LOC552018 – tRNA (guanine(26)-N(2))-dimethyltransferase in Apis mellifera

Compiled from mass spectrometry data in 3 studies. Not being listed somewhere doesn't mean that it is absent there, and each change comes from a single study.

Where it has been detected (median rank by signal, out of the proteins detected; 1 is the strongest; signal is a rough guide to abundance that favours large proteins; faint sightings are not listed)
whole body — no. 180 of 1700 (1 study)
sperm — no. 770 of 3400 (1 study)
venom — no. 300 of 450 (1 study)